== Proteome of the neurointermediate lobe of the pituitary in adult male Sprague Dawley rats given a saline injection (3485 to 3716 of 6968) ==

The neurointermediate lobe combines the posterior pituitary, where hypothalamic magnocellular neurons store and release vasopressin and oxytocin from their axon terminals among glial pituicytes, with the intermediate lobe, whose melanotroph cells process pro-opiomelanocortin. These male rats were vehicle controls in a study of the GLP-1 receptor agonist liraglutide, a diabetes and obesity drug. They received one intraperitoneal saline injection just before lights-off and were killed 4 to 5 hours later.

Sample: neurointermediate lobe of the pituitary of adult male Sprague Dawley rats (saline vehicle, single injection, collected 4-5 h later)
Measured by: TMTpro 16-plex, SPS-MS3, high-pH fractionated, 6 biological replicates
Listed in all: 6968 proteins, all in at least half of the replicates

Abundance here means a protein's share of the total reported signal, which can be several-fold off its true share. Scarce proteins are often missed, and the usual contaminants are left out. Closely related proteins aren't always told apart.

3485. Cpsf3 (Cleavage and polyadenylation-specific factor 3) [A0A8I6AQC0] [61 ppm]
3486. Phf5a (PHD finger-like domain-containing protein 5A) [P83871] [61 ppm]
3487. Sh3bp1 (SH3 domain-binding protein 1) [D3ZFJ3] [61 ppm]
3488. Med10 (Mediator of RNA polymerase II transcription subunit 10) [D4A7K6] [61 ppm]
3489. Poglut3 (Protein O-glucosyltransferase 3) [Q566E5] [61 ppm]
3490. Lamtor5 (Ragulator complex protein LAMTOR5) [D3ZF11] [61 ppm]
3491. Hypk (Huntingtin-interacting protein K) [A0A8I6A9K9] [61 ppm]
3492. Fam234a (Protein FAM234A) [A0A8I6AKT6] [61 ppm]
3493. Rwdd4 (RWD domain containing 4A, isoform CRA_a) [A0A0G2K617] [61 ppm]
3494. Rbm10 (RNA-binding protein 10) [A0A8I6A0D6] [61 ppm]
3495. Sdsl (Serine dehydratase-like) [A0A6N3IN21] [61 ppm]
3496. Dipk1b (Divergent protein kinase domain 1B) [A0A8I6GMA2] [61 ppm]
3497. Msra (Mitochondrial peptide methionine sulfoxide reductase) [Q923M1] [61 ppm]
3498. Micu3 (Calcium uptake protein 3, mitochondrial) [A0A8I6A2H6] [61 ppm]
3499. Retsat (All-trans-13,14-dihydroretinol saturase, isoform CRA_b) [A0A8I6A1R3] [61 ppm]
3500. C6 (Complement component C6) [F1M7F7] [61 ppm]
3501. Ndrg4 (Protein NDRG4) [A0A8I6G5X2] [61 ppm]
3502. Gulp1 (PTB domain-containing engulfment adapter protein 1) [Q5PQS4] [61 ppm]
3503. Pxdn (Peroxidase) [A0A0G2JWB6] [61 ppm]
3504. Dnajc19 (DnaJ heat shock protein family (Hsp40) member C19) [A0A8I6ABU0] [61 ppm]
3505. Fen1 (Flap endonuclease 1) [Q5XIP6] [61 ppm]
3506. Abcg3l3 (ATP-binding cassette, subfamily G (WHITE), member 3-like 3) [A0A8I6A653] [61 ppm]
3507. Mta1 (Metastasis-associated protein MTA1) [A0A140TA98] [61 ppm]
3508. Cenpv (Centromere protein V) [D4A9A3] [61 ppm]
3509. Trnt1 (tRNA nucleotidyl transferase 1) [Q4VBH2] [61 ppm]
3510. Eif1a (Eukaryotic translation initiation factor 4C) [A0A0G2JVA7] [61 ppm]
3511. Spock3 (SPARC/osteonectin, cwcv and kazal-like domains proteoglycan 3) [A0A8I6AMA2] [61 ppm]
3512. LOC102556347 (Carbonyl reductase (NADPH)) [A0A0G2K658] [61 ppm]
3513. Slc5a6 (Sodium-dependent multivitamin transporter) [O70247] [61 ppm]
3514. Faah (Fatty-acid amide hydrolase 1) [P97612] [61 ppm]
3515. Kctd14 (Potassium channel tetramerization domain-containing 14) [F1M0C4] [61 ppm]
3516. Arhgap23 (Rho GTPase-activating protein 23) [F1M2D4] [61 ppm]
3517. Arih2 (RBR-type E3 ubiquitin transferase) [D3ZJB8] [61 ppm]
3518. Them4 (Acyl-coenzyme A thioesterase THEM4) [Q566R0] [60 ppm]
3519. Ptpn1 (Tyrosine-protein phosphatase non-receptor type 1) [P20417] [60 ppm]
3520. Gorab (RAB6-interacting golgin) [A0A8I6AFD7] [60 ppm]
3521. Mt-nd4 (NADH-ubiquinone oxidoreductase chain 4) [P05508] [60 ppm]
3522. Pip4k2a (Phosphatidylinositol 5-phosphate 4-kinase type-2 alpha) [Q9R0I8] [60 ppm]
3523. Acp1 (Low molecular weight phosphotyrosine protein phosphatase) [Z4YNF4] [60 ppm]
3524. Chtopl1 (Chromatin target of PRMT1-like 1) [M0RDD7] [60 ppm]
3525. Zfp483 (Zinc finger protein 483) [Q99PJ8] [60 ppm]
3526. Cspg4 (Chondroitin sulfate proteoglycan 4) [F1LS79] [60 ppm]
3527. Gimap4 (GTPase IMAP family member 4) [Q8K3K9] [60 ppm]
3528. Nmt2 (N-myristoyltransferase 2) [A0A8I5ZWZ4] [60 ppm]
3529. Aida (Axin interactor, dorsalization-associated) [A0A8I6GL24] [60 ppm]
3530. Elmo1 (Engulfment and cell motility 1) [D3ZY46] [60 ppm]
3531. Snx32 (Sorting nexin) [F1LU14] [60 ppm]
3532. Slc7a8 (Large neutral amino acids transporter small subunit 2) [Q9WVR6] [60 ppm]
3533. Nrbp2 (Nuclear receptor-binding protein 2) [A0A0G2JT23] [60 ppm]
3534. Sgtb (Small glutamine-rich tetratricopeptide repeat-containing protein beta) [Q80W98] [60 ppm]
3535. Olfm1 (Noelin) [Q62609] [60 ppm]
3536. Luzp2 (Leucine zipper protein 2) [A0A1W2Q6D6] [60 ppm]
3537. Sec14l2 (SEC14-like protein 2) [F7F3C3] [60 ppm]
3538. Rasgrf1 (Ras-specific guanine nucleotide-releasing factor 1) [P28818] [60 ppm]
3539. Fer (Tyrosine-protein kinase Fer) [A0A8I6ANB7] [60 ppm]
3540. Necap1 (Adaptin ear-binding coat-associated protein 1) [P69682] [60 ppm]
3541. Crabp1 (Cellular retinoic acid-binding protein 1) [P62966] [60 ppm]
3542. Uqcc1 (RCG37273, isoform CRA_a) [Q32Q54] [60 ppm]
3543. Sdf2l1 (Stromal cell-derived factor 2-like 1) [D4A9Y0] [60 ppm]
3544. Neo1 (Neogenin) [A0A8I5ZV53] [60 ppm]
3545. Nxf1 (Nuclear RNA export factor 1) [F1MA52] [60 ppm]
3546. P20759 (Ig gamma-1 chain C region) [60 ppm]
3547. Slc9a6 (Sodium/hydrogen exchanger 6) [D3ZJ86] [60 ppm]
3548. Stard10 (StAR-related lipid transfer domain-containing 10) [A0A8I5Y8Z4] [60 ppm]
3549. Rab4a (Ras-related protein Rab-4A) [P05714] [60 ppm]
3550. Engase (Mannosyl-glycoprotein endo-beta-N-acetylglucosaminidase) [D4AE03] [60 ppm]
3551. Sorbs3 (Sorbin and SH3 domain-containing 3) [A0A8I6ANW9] [60 ppm]
3552. Msh6 (DNA mismatch repair protein) [A0A1W2Q695] [60 ppm]
3553. Extl2 (Exostosin-like glycosyltransferase 2) [F7F8T0] [60 ppm]
3554. Scaf4 (SR-related and CTD-associated factor 4) [Q63627] [60 ppm]
3555. Pom121 (Nuclear envelope pore membrane protein POM 121) [A0A8I6A8B2] [60 ppm]
3556. Rufy1 (RUN and FYVE domain-containing 1) [F1LR42] [60 ppm]
3557. Srsf2 (Serine/arginine-rich splicing factor 2) [Q6PDU1] [60 ppm]
3558. Arfip2 (Arfaptin-2) [Q6AY65] [60 ppm]
3559. Pcdh7 (Protocadherin 7) [Q68HB6] [60 ppm]
3560. Elapor2 (Endosome-lysosome-associated apoptosis and autophagy regulator family member 2) [A0A8I6AGD6] [60 ppm]
3561. Plekha6 (Pleckstrin homology domain-containing A6) [A0A8I6AKY1] [60 ppm]
3562. Wapl (WAPL cohesin release factor) [D4ADT3] [60 ppm]
3563. Arhgef12 (Rho guanine nucleotide exchange factor 12) [A0A0G2K860] [60 ppm]
3564. Smpd1 (Sphingomyelin phosphodiesterase 1) [F7ETC0] [60 ppm]
3565. Commd1 (Uncharacterized protein) [F7DLW7] [59 ppm]
3566. Arglu1 (Arginine and glutamate-rich protein 1) [Q5BJT0] [59 ppm]
3567. Bax (Apoptosis regulator BAX) [G3V8T9] [59 ppm]
3568. Cntnap1 (Contactin-associated protein 1) [P97846] [59 ppm]
3569. Dcakd (Dephospho-CoA kinase domain-containing protein) [Q6AY55] [59 ppm]
3570. Dtd1 (D-aminoacyl-tRNA deacylase) [B0K014] [59 ppm]
3571. Acsl4 (Long-chain-fatty-acid--CoA ligase 4) [A0A8I6AVE1] [59 ppm]
3572. Cd2bp2 (CD2 antigen (Cytoplasmic tail) binding protein 2 (Predicted), isoform CRA_a) [B4F786] [59 ppm]
3573. Armcx2 (Armadillo repeat-containing, X-linked 2) [Q642B5] [59 ppm]
3574. Akap10 (A-kinase-anchoring protein 10) [F1LNB3] [59 ppm]
3575. Crtc1 (CREB-regulated transcription coactivator 1) [Q157S1] [59 ppm]
3576. Igfbp5 (Insulin-like growth factor-binding protein 5) [P24594] [59 ppm]
3577. RGD1566265 (Similar to RIKEN cDNA 2610002M06) [A0A8I6AP66] [59 ppm]
3578. Inafm1 (Coiled-coil domain containing 9) [M0R6Q2] [59 ppm]
3579. Faf1 (FAS-associated factor 1) [F1LSQ0] [59 ppm]
3580. Eef1e1 (Eukaryotic translation elongation factor 1 epsilon 1) [B2RYN3] [59 ppm]
3581. Nt5e (5'-nucleotidase) [A0A8I6AV15] [59 ppm]
3582. Iqsec3 (IQ motif and SEC7 domain-containing protein 3) [F1LPA3] [59 ppm]
3583. S100a6 (Protein S100-A6) [P05964] [59 ppm]
3584. Snx4 (Sorting nexin 4) [E9PU13] [59 ppm]
3585. Ttr (Transthyretin) [P02767] [59 ppm]
3586. Med28 (Mediator of RNA polymerase II transcription subunit 28) [P68943] [59 ppm]
3587. Sfxn5 (Sideroflexin-5) [Q8CFD0] [59 ppm]
3588. Il6st (Interleukin-6 receptor subunit beta) [A0A8I6AAL6] [59 ppm]
3589. Rdh13 (Retinol dehydrogenase 13) [D3ZFR9] [59 ppm]
3590. C2cd2l (C2CD2-like) [F7EUW3] [59 ppm]
3591. LOC108348078 (ATP-dependent zinc metalloprotease YME1L1) [G3V886] [59 ppm]
3592. Spast (Spastin) [A0A0G2K590] [59 ppm]
3593. Pmvk (Phosphomevalonate kinase) [Q5RK24] [59 ppm]
3594. Thoc1 (THO complex subunit 1) [F7FH27] [59 ppm]
3595. Ccs (Superoxide dismutase copper chaperone) [A0A0G2JSZ9] [59 ppm]
3596. Arl6ip4 (ADP-ribosylation factor-like protein 6-interacting protein 4) [Q4V8I5] [59 ppm]
3597. Vav2 (Vav guanine nucleotide exchange factor 2) [D3ZYG0] [58 ppm]
3598. Pgam5 (Serine/threonine-protein phosphatase PGAM5, mitochondrial) [Q562B5] [58 ppm]
3599. Rapgef2 (Rap guanine nucleotide exchange factor 2) [F1M386] [58 ppm]
3600. Get4 (Guided entry of tail-anchored proteins factor 4) [A0A8I6A965] [58 ppm]
3601. Mrpl47 (Mitochondrial ribosomal protein L47) [Q3B8R7] [58 ppm]
3602. Phldb1 (Pleckstrin homology-like domain family B member 1) [A0A8I6A9F1] [58 ppm]
3603. Sacs (Sacsin molecular chaperone) [D4A1D3] [58 ppm]
3604. Commd3 (COMM domain-containing protein 3) [Q6P9U3] [58 ppm]
3605. Vti1a (Vesicle transport through interaction with t-SNAREs homolog 1A) [F1LT41] [58 ppm]
3606. Lclat1 (Lysocardiolipin acyltransferase 1) [A0A8I6AFV0] [58 ppm]
3607. Med1 (Mediator of RNA polymerase II transcription subunit 1) [D3ZRN2] [58 ppm]
3608. Dgkz (Diacylglycerol kinase zeta) [A0A8I6A444] [58 ppm]
3609. Rfesd (Rieske (Fe-S) domain-containing) [D3ZF58] [58 ppm]
3610. C1qa (Complement C1q subcomponent subunit A) [A0A3B0J380] [58 ppm]
3611. Clec3b (C-type lectin domain family 3, member B) [D3ZUU6] [58 ppm]
3612. Stx5 (Syntaxin-5) [Q08851] [58 ppm]
3613. Rpp30 (Ribonuclease P/MRP subunit p30) [A0A8I6AG83] [58 ppm]
3614. Shfl (Shiftless antiviral inhibitor of ribosomal frameshifting protein homolog) [A0A8I6AT40] [58 ppm]
3615. Larp4 (La ribonucleoprotein 4) [A0A8I6AJD5] [58 ppm]
3616. Cog1 (Component of oligomeric golgi complex 1) [A0A8I6AFV4] [58 ppm]
3617. Agtpbp1 (Tubulin-glutamate carboxypeptidase) [G3V8G1] [58 ppm]
3618. Ndufa10l1 (NADH dehydrogenase [ubiquinone] 1 alpha subcomplex subunit 10, mitochondrial) [A0A1W2Q6F8] [58 ppm]
3619. Stk4 (Serine/threonine kinase 4) [A0A8I6A0F8] [58 ppm]
3620. Flad1 (FAD synthase) [D4A4P4] [58 ppm]
3621. Map1lc3b (Microtubule-associated protein 1 light chain 3 beta 2) [A0A0G2K9Q7] [58 ppm]
3622. Scyl1 (N-terminal kinase-like protein) [Q5M9F8] [58 ppm]
3623. Stom (Stomatin) [A0A8I5ZV26] [58 ppm]
3624. Aarsd1 (Alanyl-tRNA editing protein Aarsd1) [Q5XI97] [58 ppm]
3625. Nup43 (Nucleoporin 43) [M0R9Y3] [58 ppm]
3626. Zdhhc20 (Zinc finger DHHC-type palmitoyltransferase 20) [A0A8I6AR22] [58 ppm]
3627. Mkrn2 (Makorin, ring finger protein, 2) [F7EMI5] [58 ppm]
3628. Mrps35 (Mitochondrial ribosomal protein S35) [D4A9Z6] [57 ppm]
3629. Rgs7 (Regulator of G-protein signaling 7, isoform CRA_b) [A0A8I6AAQ8] [57 ppm]
3630. Plekha5 (Pleckstrin homology domain-containing A5) [A0A8I5ZYP4] [57 ppm]
3631. Fip1l1 (Pre-mRNA 3'-end-processing factor FIP1) [A0A8I5ZXH8] [57 ppm]
3632. Scara3 (Scavenger receptor class A, member 3) [A0A8I5ZQ02] [57 ppm]
3633. Tab1 (TGF-beta-activated kinase 1/MAP3K7-binding protein 1) [A0A0U1RRU5] [57 ppm]
3634. Fkbp10 (Peptidylprolyl isomerase) [Q5U2V1] [57 ppm]
3635. Acyp2 (Acylphosphatase-2) [P35745] [57 ppm]
3636. Rint1 (RAD50 interactor 1) [D4A4T6] [57 ppm]
3637. Eif2b1 (Translation initiation factor eIF-2B subunit alpha) [A0A0U1RRZ2] [57 ppm]
3638. C1galt1 (Glycoprotein-N-acetylgalactosamine 3-beta-galactosyltransferase 1) [A0A8I5ZNI5] [57 ppm]
3639. Ap3s1 (Adaptor-related protein complex 3 subunit sigma 1) [A0A8I6AKR4] [57 ppm]
3640. Ndufb4 (NADH:ubiquinone oxidoreductase subunit B4) [A0A8I5ZPY8] [57 ppm]
3641. Bpgm (Phosphoglycerate mutase) [Q7TP58] [57 ppm]
3642. Rab11fip5 (RAB11 family-interacting protein 5) [A0A0G2K1W1] [57 ppm]
3643. Gal (Galanin peptides) [P10683] [57 ppm]
3644. Rars2 (Arginine--tRNA ligase) [F7FFR1] [57 ppm]
3645. Dlg3 (Disks large homolog 3) [A0A0G2K0Y9] [57 ppm]
3646. Arsa (Arylsulfatase A) [Q32KK2] [57 ppm]
3647. Odr4 (Odr-4 GPCR localization factor homolog) [A0A8I6AVP7] [57 ppm]
3648. Mtfr1l (Mitochondrial fission regulator 1-like) [Q5XII9] [57 ppm]
3649. Atp6v0a2 (V-type proton ATPase subunit a) [Q2I6B1] [57 ppm]
3650. Anp32b (Acidic leucine-rich nuclear phosphoprotein 32 family member B) [Q9EST6] [57 ppm]
3651. Dmap1 (DNA methyltransferase 1-associated protein 1) [Q568Y6] [56 ppm]
3652. Mtss2 (MTSS I-BAR domain-containing 2) [D4A3S6] [56 ppm]
3653. Bod1l1 (Biorientation of chromosomes in cell division 1-like 1) [A0A8I6A9H5] [56 ppm]
3654. Dzip3 (DAZ-interacting zinc finger protein 3) [A0A8I6ABS6] [56 ppm]
3655. Osbpl3 (Oxysterol-binding protein-like 3) [A0A8I6GM73] [56 ppm]
3656. Rbm27 (RNA-binding motif protein 27) [F1M1R4] [56 ppm]
3657. Tial1 (Tia1 cytotoxic granule-associated RNA-binding protein-like 1) [Q5BJN3] [56 ppm]
3658. Atp5mk (ATP synthase F(0) complex subunit k, mitochondrial) [Q9JJW3] [56 ppm]
3659. Elac2 (Zinc phosphodiesterase ELAC protein 2) [G3V6F5] [56 ppm]
3660. Cxcl14 (C-X-C motif chemokine ligand 14) [A0A8J8XEY2] [56 ppm]
3661. Tenm3 (Teneurin transmembrane protein 3) [A0A8I5Y4Y3] [56 ppm]
3662. Gtf2e2 (Transcription initiation factor IIE subunit beta) [D3ZCP9] [56 ppm]
3663. Tprg1l (Tumor protein p63-regulated gene 1-like protein) [A8WCF8] [56 ppm]
3664. Cbr4 (3-oxoacyl-[acyl-carrier-protein] reductase) [Q7TS56] [56 ppm]
3665. Braf (B-Raf proto-oncogene, serine/threonine kinase) [A0A8I6ATH0] [56 ppm]
3666. Sco1 (Similar to SCO cytochrome oxidase deficient homolog 1 (Yeast) (Predicted)) [G3V985] [56 ppm]
3667. Mat2b (Methionine adenosyltransferase 2 subunit beta) [A0A8I5ZYI5] [56 ppm]
3668. Vasp (Vasodilator-stimulated phosphoprotein) [F7EWC1] [56 ppm]
3669. Tomm22 (Mitochondrial import receptor subunit TOM22 homolog) [Q75Q41] [56 ppm]
3670. Gtpbp4 (GTP-binding protein 4) [A0A8I6A8W6] [56 ppm]
3671. Uaca (Uveal autoantigen with coiled-coil domains and ankyrin repeats) [A0A0G2JT68] [56 ppm]
3672. Stk32c (Serine/threonine kinase 32C) [D4A3D9] [56 ppm]
3673. Ca4 (Carbonic anhydrase 4) [A0A8I6A1H6] [56 ppm]
3674. As3mt (Arsenite methyltransferase) [Q8VHT6] [56 ppm]
3675. Arhgap32 (Rho GTPase-activating protein 32) [A0A8I5Y6H2] [56 ppm]
3676. Hsbp1 (Heat shock factor-binding protein 1) [Q8K3X8] [56 ppm]
3677. LOC679594 (Similar to polyubiquitin) [A0A8I6A1Y5] [56 ppm]
3678. Scn3b (Sodium channel regulatory subunit beta-3) [Q9JK00] [56 ppm]
3679. Hmgn3 (High mobility group nucleosome-binding domain-containing protein 3) [M0R953] [56 ppm]
3680. Ostc (Oligosaccharyltransferase complex subunit OSTC) [A0A8I6ALF8] [55 ppm]
3681. Mcur1 (Mitochondrial calcium uniporter regulator 1) [D3ZEJ2] [55 ppm]
3682. Timm21 (Mitochondrial import inner membrane translocase subunit Tim21) [Q5U2X7] [55 ppm]
3683. Glrx5 (Glutaredoxin 5) [D4ADD7] [55 ppm]
3684. Rab30 (RAB30, member RAS oncogene family) [A0A0G2JTT4] [55 ppm]
3685. Ptprz1 (Receptor-type tyrosine-protein phosphatase zeta) [Q62656] [55 ppm]
3686. Tbx19 (T-box transcription factor 19) [A0A8I6AH75] [55 ppm]
3687. Wdr5 (WD repeat-containing protein 5) [Q498M4] [55 ppm]
3688. Cdc42ep4 (CDC42 effector protein (Rho GTPase binding) 4 (Predicted), isoform CRA_a) [B1WC33] [55 ppm]
3689. Snx19 (Sorting nexin 19) [A0A8I6ABN1] [55 ppm]
3690. Naaladl2 (N-acetylated alpha-linked acidic dipeptidase-like 2) [A0A8I6ACN8] [55 ppm]
3691. Ssr3 (Translocon-associated protein subunit gamma) [F1M7T6] [55 ppm]
3692. Gprasp2 (G protein-coupled receptor associated sorting protein 2) [D4A542] [55 ppm]
3693. Caap1 (Caspase activity and apoptosis inhibitor 1) [G3V6Y7] [55 ppm]
3694. Oxnad1 (Oxidoreductase NAD-binding domain containing 1 (Predicted), isoform CRA_b) [D4A0Y4] [55 ppm]
3695. Mtmr1 (Phosphatidylinositol-3,5-bisphosphate 3-phosphatase) [A0A0G2JUZ0] [55 ppm]
3696. Scly (Selenocysteine lyase) [Q68FT9] [55 ppm]
3697. Ift56 (Intraflagellar transport protein 56) [Q5U2N8] [55 ppm]
3698. Esrp1 (Epithelial splicing regulatory protein 1) [B2RYD2] [55 ppm]
3699. Slc25a42 (Mitochondrial coenzyme A transporter SLC25A42) [P0C546] [55 ppm]
3700. Anapc4 (Anaphase-promoting complex subunit 4) [A0A8I5ZJP1] [55 ppm]
3701. Baiap2 (BAR/IMD domain-containing adapter protein 2) [Q6GMN2] [55 ppm]
3702. Lonp2 (Lon protease homolog 2, peroxisomal) [Q3MIB4] [55 ppm]
3703. Cnn2 (Calponin) [D3ZRX9] [55 ppm]
3704. Emb (Embigin) [O88775] [55 ppm]
3705. Ubr5 (E3 ubiquitin-protein ligase UBR5) [Q62671] [55 ppm]
3706. Rnf213 (Ring finger protein 213) [A0A8I6AKP6] [55 ppm]
3707. Shc1 (SHC-transforming protein 1) [F1LN14] [55 ppm]
3708. Cpxm1 (Carboxypeptidase X (M14 family), member 1) [D3ZW78] [54 ppm]
3709. Sec24a (SEC24 homolog A, COPII coat complex component) [D3ZZA8] [54 ppm]
3710. Abhd4 (Abhydrolase domain containing 4 (Predicted)) [D3ZAW4] [54 ppm]
3711. Rab34 (Ras-related protein Rab-34) [A0A0G2K738] [54 ppm]
3712. Chd2 (DNA helicase) [A0A0G2KA92] [54 ppm]
3713. Erbin (Erbb2-interacting protein) [A0A8I5ZWX2] [54 ppm]
3714. Pdpk1 (3-phosphoinositide-dependent protein kinase 1) [O55173] [54 ppm]
3715. Ganc (Glucosidase, alpha) [D4A7G5] [54 ppm]
3716. Vamp1 (Vesicle-associated membrane protein 1) [A0A8I5ZR85] [54 ppm]